## ARG2 (Arginase) in Gallus gallus [F1P5B4]

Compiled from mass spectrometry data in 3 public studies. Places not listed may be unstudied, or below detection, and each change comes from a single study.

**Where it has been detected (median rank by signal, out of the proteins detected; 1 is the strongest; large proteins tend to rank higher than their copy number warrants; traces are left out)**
- midbrain	rank 610 of 5800 (1 study)
- chondrogenic micromass culture	rank 1700 of 5900 (1 study)

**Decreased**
- chondrogenic micromass cultures from chicken embryonic limb bud chondroprogenitor cells | day 6 vs day 1 of chondrogenic culture | 9.8× (n=3)

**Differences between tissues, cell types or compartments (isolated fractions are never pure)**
- Gallus gallus embryo cells | migrasomes (collagen) vs cell body | 2.3× lower (n=3)
- Gallus gallus embryo cells | migrasomes (trypsin) vs cell body | 1.9× lower (n=2)